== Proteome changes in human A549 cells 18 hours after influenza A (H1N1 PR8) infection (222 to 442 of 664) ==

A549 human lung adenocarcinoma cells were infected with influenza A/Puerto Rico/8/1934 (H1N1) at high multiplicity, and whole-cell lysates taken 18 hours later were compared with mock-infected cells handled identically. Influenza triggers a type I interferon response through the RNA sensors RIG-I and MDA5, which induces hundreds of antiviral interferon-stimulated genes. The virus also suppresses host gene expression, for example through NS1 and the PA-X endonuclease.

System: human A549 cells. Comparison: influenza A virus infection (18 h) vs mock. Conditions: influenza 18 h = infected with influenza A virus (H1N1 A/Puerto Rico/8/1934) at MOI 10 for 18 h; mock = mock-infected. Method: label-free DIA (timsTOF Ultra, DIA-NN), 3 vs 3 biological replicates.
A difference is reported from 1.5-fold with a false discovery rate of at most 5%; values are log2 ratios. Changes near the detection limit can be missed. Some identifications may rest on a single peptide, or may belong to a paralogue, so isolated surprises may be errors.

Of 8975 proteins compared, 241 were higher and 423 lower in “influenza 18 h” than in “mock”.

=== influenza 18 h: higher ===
ARL5B (ADP-ribosylation factor-like protein 5B): +1.1
PARP12 (Protein mono-ADP-ribosyltransferase PARP12): +1.1
RASEF (Ras and EF-hand domain-containing protein): +1.1
IRAK2 (Interleukin-1 receptor-associated kinase-like 2): +1.1
SOX9 (Transcription factor SOX-9): +1.1
LRIF1 (Ligand-dependent nuclear receptor-interacting factor 1): +1.1
AMD1 (S-adenosylmethionine decarboxylase proenzyme): +1.1
KCT2 (Keratinocyte-associated transmembrane protein 2): +1.1
HMGCS1 (Hydroxymethylglutaryl-CoA synthase, cytoplasmic): +1.1
HLA-E (HLA class I histocompatibility antigen, alpha chain E): +1.1
SERPINE2 (Glia-derived nexin): +1.1
IFFO2 (Intermediate filament family orphan 2): +1.1
MIF (Macrophage migration inhibitory factor): +1.1
SLC11A1 (Natural resistance-associated macrophage protein 1): +1.1
RASSF1 (Ras association domain-containing protein 1): +1.1
PML (Protein PML): +1.0
CLK1 (Dual specificity protein kinase CLK1): +1.0
ZFP64 (Zinc finger protein 64): +1.0
CCND1 (G1/S-specific cyclin-D1): +1.0
MON1A (Vacuolar fusion protein MON1 homolog A): +1.0
ATF1 (Cyclic AMP-dependent transcription factor ATF-1): +1.0
TPST1 (Protein-tyrosine sulfotransferase 1): +1.0
ENC1 (Ectoderm-neural cortex protein 1): +1.0
CEACAM1 (Cell adhesion molecule CEACAM1): +1.0
C1QL1 (C1q-related factor): +1.0
PARP14 (Protein mono-ADP-ribosyltransferase PARP14): +1.0
ZFP36L2 (mRNA decay activator protein ZFP36L2): +1.0
GALNT4 (Polypeptide N-acetylgalactosaminyltransferase 4): +1.0
DENND4B (DENN domain-containing protein 4B): +1.0
LAP3 (Cytosol aminopeptidase): +1.0
FRMD6 (FERM domain-containing protein 6): +1.0
C1R (Complement C1r subcomponent): +1.0
GBP3 (Guanylate-binding protein 3): +1.0
NCR3LG1 (Natural cytotoxicity triggering receptor 3 ligand 1): +1.0
SP140L (Nuclear body protein SP140-like protein): +1.0
AKR1D1 (Aldo-keto reductase family 1 member D1): +1.0
GMPR (GMP reductase 1): +1.0
TDRD7 (Tudor domain-containing protein 7): +1.0
ITPRIPL2 (Inositol 1,4,5-trisphosphate receptor-interacting protein-like 2): +1.0
DTD1 (D-aminoacyl-tRNA deacylase 1): +1.0
RBM3 (RNA-binding protein 3): +1.0
TRIM26 (Tripartite motif-containing protein 26): +1.0
TP53 (Cellular tumor antigen p53): +1.0
C19orf12 (Protein C19orf12): +0.9
NOP10 (H/ACA ribonucleoprotein complex subunit 3): +0.9
ZNFX1 (NFX1-type zinc finger-containing protein 1): +0.9
NFKB2 (Nuclear factor NF-kappa-B p100 subunit): +0.9
TAF7 (Transcription initiation factor TFIID subunit 7): +0.9
ZC3HAV1 (Zinc finger CCCH-type antiviral protein 1): +0.9
ASS1 (Argininosuccinate synthase): +0.9
RBBP6 (E3 ubiquitin-protein ligase RBBP6): +0.9
TENT5A (Terminal nucleotidyltransferase 5A): +0.9
TCEAL9 (Transcription elongation factor A protein-like 9): +0.9
TNFAIP3 (Tumor necrosis factor alpha-induced protein 3): +0.9
TIFA (TRAF-interacting protein with FHA domain-containing protein A): +0.9
RRAD (GTP-binding protein RAD): +0.9
SERPINB9 (Serpin B9): +0.9
SOX13 (Transcription factor SOX-13): +0.9
LRATD2 (Protein LRATD2): +0.9
RNF114 (E3 ubiquitin-protein ligase RNF114): +0.9
TMED1 (Transmembrane emp24 domain-containing protein 1): +0.9
ZIC2 (Zinc finger protein ZIC 2): +0.9
GBP2 (Guanylate-binding protein 2): +0.9
SAMD9L (Sterile alpha motif domain-containing protein 9-like): +0.9
IRF1 (Interferon regulatory factor 1): +0.9
UQCRH (Cytochrome b-c1 complex subunit 6, mitochondrial): +0.9
GRPEL2 (GrpE protein homolog 2, mitochondrial): +0.9
HLA-A (HLA class I histocompatibility antigen, A alpha chain): +0.9
SQLE (Squalene monooxygenase): +0.8
ZNF384 (Zinc finger protein 384): +0.8
HLA-H (Putative HLA class I histocompatibility antigen, alpha chain H): +0.8
NCOA7 (Nuclear receptor coactivator 7): +0.8
CD55 (Complement decay-accelerating factor): +0.8
RND1 (Rho-related GTP-binding protein Rho6): +0.8
PET100 (Protein PET100 homolog, mitochondrial): +0.8
CFB (Complement factor B): +0.8
IFIT5 (Interferon-induced protein with tetratricopeptide repeats 5): +0.8
MACROD1 (ADP-ribose glycohydrolase MACROD1): +0.8
EIF4EBP2 (Eukaryotic translation initiation factor 4E-binding protein 2): +0.8
COX8A (Cytochrome c oxidase subunit 8A, mitochondrial): +0.8
BLOC1S3 (Biogenesis of lysosome-related organelles complex 1 subunit 3): +0.8
RANBP6 (Ran-binding protein 6): +0.8
NUS1 (Dehydrodolichyl diphosphate synthase complex subunit NUS1): +0.8
PARD6B (Partitioning defective 6 homolog beta): +0.8
KIAA1217 (Sickle tail protein homolog): +0.8
ETV3 (ETS translocation variant 3): +0.8
PSMB9 (Proteasome subunit beta type-9): +0.8
PIK3R3 (Phosphatidylinositol 3-kinase regulatory subunit gamma): +0.8
CGRRF1 (Cell growth regulator with RING finger domain protein 1): +0.8
RAB12 (Ras-related protein Rab-12): +0.8
EPC1 (Enhancer of polycomb homolog 1): +0.8
ZBTB43 (Zinc finger and BTB domain-containing protein 43): +0.8
TASP1 (Threonine aspartase 1): +0.8
CRTC2 (CREB-regulated transcription coactivator 2): +0.8
DDX60 (Probable ATP-dependent RNA helicase DDX60): +0.8
ING3 (Inhibitor of growth protein 3): +0.8
LENG8 (Leukocyte receptor cluster member 8): +0.7
CNTRL (Centriolin): +0.7
KXD1 (KxDL motif-containing protein 1): +0.7
PLEKHF1 (Pleckstrin homology domain-containing family F member 1): +0.7
EPS8L3 (Epidermal growth factor receptor kinase substrate 8-like protein 3): +0.7
WEE1 (Wee1-like protein kinase): +0.7
CLP1 (Polyribonucleotide 5'-hydroxyl-kinase Clp1): +0.7
RUNX3 (Runt-related transcription factor 3): +0.7
RELB (Transcription factor RelB): +0.7
PNPT1 (Polyribonucleotide nucleotidyltransferase 1, mitochondrial): +0.7
SUCO (SUN domain-containing ossification factor): +0.7

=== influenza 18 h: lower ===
TNRC6C (Trinucleotide repeat-containing gene 6C protein): -1.1
VHL (von Hippel-Lindau disease tumor suppressor): -1.1
TMBIM1 (Protein lifeguard 3): -1.1
TFPI (Tissue factor pathway inhibitor): -1.1
TSPAN14 (Tetraspanin-14): -1.1
UBE2W (Ubiquitin-conjugating enzyme E2 W): -1.1
FLYWCH2 (FLYWCH family member 2): -1.1
LENG1 (Leukocyte receptor cluster member 1): -1.1
RAB5B (Ras-related protein Rab-5B): -1.1
ZER1 (Protein zer-1 homolog): -1.1
PPP4R2 (Serine/threonine-protein phosphatase 4 regulatory subunit 2): -1.1
PRSS23 (Serine protease 23): -1.1
EVI2B (Protein EVI2B): -1.1
VCAN (Versican core protein): -1.1
ASF1B (Histone chaperone ASF1B): -1.1
CNTN1 (Contactin-1): -1.1
ANTXR1 (Anthrax toxin receptor 1): -1.1
TMEM9B (Transmembrane protein 9B): -1.1
NPRL3 (GATOR1 complex protein NPRL3): -1.1
CDH6 (Cadherin-6): -1.1
CHCHD2 (Coiled-coil-helix-coiled-coil-helix domain-containing protein 2): -1.1
COL4A2 (Collagen alpha-2(IV) chain): -1.1
COL7A1 (Collagen alpha-1(VII) chain): -1.1
TNS2 (Tensin-2): -1.0
SORT1 (Sortilin): -1.0
TGFBI (Transforming growth factor-beta-induced protein ig-h3): -1.0
CLDN2 (Claudin-2): -1.0
DLGAP5 (Disks large-associated protein 5): -1.0
TTK (Dual specificity protein kinase TTK): -1.0
POLR1G (DNA-directed RNA polymerase I subunit RPA34): -1.0
CFI (Complement factor I): -1.0
TENT2 (Poly(A) RNA polymerase GLD2): -1.0
TTC1 (Tetratricopeptide repeat protein 1): -1.0
ARRDC1 (Arrestin domain-containing protein 1): -1.0
PROCR (Endothelial protein C receptor): -1.0
JPT2 (Jupiter microtubule associated homolog 2): -1.0
TIMP4 (Metalloproteinase inhibitor 4): -1.0
C3 (Complement C3): -1.0
ACSL4 (Long-chain-fatty-acid--CoA ligase 4): -1.0
KLHDC2 (Kelch domain-containing protein 2): -1.0
TSC22D1 (TSC22 domain family protein 1): -1.0
LRP1 (Prolow-density lipoprotein receptor-related protein 1): -1.0
JAK1 (Tyrosine-protein kinase JAK1): -1.0
SNX19 (Sorting nexin-19): -1.0
PIAS3 (E3 SUMO-protein ligase PIAS3): -1.0
FOXRED2 (FAD-dependent oxidoreductase domain-containing protein 2): -1.0
CENPF (Centromere protein F): -1.0
CCND3 (G1/S-specific cyclin-D3): -1.0
CRADD (Death domain-containing protein CRADD): -1.0
DKK3 (Dickkopf-related protein 3): -1.0
INCENP (Inner centromere protein): -1.0
TSPAN9 (Tetraspanin-9): -1.0
DCDC2 (Doublecortin domain-containing protein 2): -1.0
ANLN (Anillin): -1.0
LRP5 (Low-density lipoprotein receptor-related protein 5): -1.0
CD9 (CD9 antigen): -1.0
TRPC4AP (Short transient receptor potential channel 4-associated protein): -1.0
SGCB (Beta-sarcoglycan): -1.0
TSPAN4 (Tetraspanin-4): -1.0
SDC1 (Syndecan-1): -1.0
MEX3C (RNA-binding E3 ubiquitin-protein ligase MEX3C): -1.0
RCCD1 (RCC1 domain-containing protein 1): -1.0
CEP55 (Centrosomal protein of 55 kDa): -1.0
MORC4 (MORC family CW-type zinc finger protein 4): -1.0
SIL1 (Nucleotide exchange factor SIL1): -1.0
SPAG5 (Sperm-associated antigen 5): -1.0
SLIRP (SRA stem-loop-interacting RNA-binding protein, mitochondrial): -1.0
CCNB2 (G2/mitotic-specific cyclin-B2): -0.9
EVA1A (Protein eva-1 homolog A): -0.9
MT-ND1 (NADH-ubiquinone oxidoreductase chain 1): -0.9
HDAC5 (Histone deacetylase 5): -0.9
ESCO2 (N-acetyltransferase ESCO2): -0.9
KCNK1 (Potassium channel subfamily K member 1): -0.9
DBNL (Drebrin-like protein): -0.9
LOXL2 (Lysyl oxidase homolog 2): -0.9
NUSAP1 (Nucleolar and spindle-associated protein 1): -0.9
FSTL4 (Follistatin-related protein 4): -0.9
GSTK1 (Glutathione S-transferase kappa 1): -0.9
ACTB (Actin, cytoplasmic 1): -0.9
ZNHIT6 (Box C/D snoRNA protein 1): -0.9
LAMC1 (Laminin subunit gamma-1): -0.9
FZD6 (Frizzled-6): -0.9
RRM2 (Ribonucleoside-diphosphate reductase subunit M2): -0.9
AMIGO2 (Amphoterin-induced protein 2): -0.9
FAT1 (Protocadherin Fat 1): -0.9
MFSD1 (Lysosomal dipeptide transporter MFSD1): -0.9
CETN3 (Centrin-3): -0.9
ENDOG (Endonuclease G, mitochondrial): -0.9
TPM2 (Tropomyosin beta chain): -0.9
APBA2 (Amyloid-beta A4 precursor protein-binding family A member 2): -0.9
TMEM30A (Cell cycle control protein 50A): -0.9
COL5A2 (Collagen alpha-2(V) chain): -0.9
TNS4 (Tensin-4): -0.9
IGF2R (Cation-independent mannose-6-phosphate receptor): -0.9
PTPRK (Receptor-type tyrosine-protein phosphatase kappa): -0.9
TMEM106B (Transmembrane protein 106B): -0.9
PHACTR2 (Phosphatase and actin regulator 2): -0.9
SLC7A11 (Cystine/glutamate transporter): -0.9
MTR (Methionine synthase): -0.9
FADS2 (Acyl-CoA 6-desaturase): -0.9
FAM234A (Protein FAM234A): -0.9
WDR72 (WD repeat-containing protein 72): -0.9
CREG1 (Protein CREG1): -0.9
RTF2 (Replication termination factor 2): -0.9
NOTCH2 (Neurogenic locus notch homolog protein 2): -0.9
AGRN (Agrin): -0.9
PBXIP1 (Pre-B-cell leukemia transcription factor-interacting protein 1): -0.9
SPRED1 (Sprouty-related, EVH1 domain-containing protein 1): -0.9
CETN2 (Centrin-2): -0.9

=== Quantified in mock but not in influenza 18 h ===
FXYD5 (FXYD domain-containing ion transport regulator 5): 3/3 replicates
BTBD2 (BTB/POZ domain-containing protein 2): 3/3 replicates
FOXN3 (Forkhead box protein N3): 3/3 replicates
SNCB (Beta-synuclein): 3/3 replicates
EVC2 (Limbin): 3/3 replicates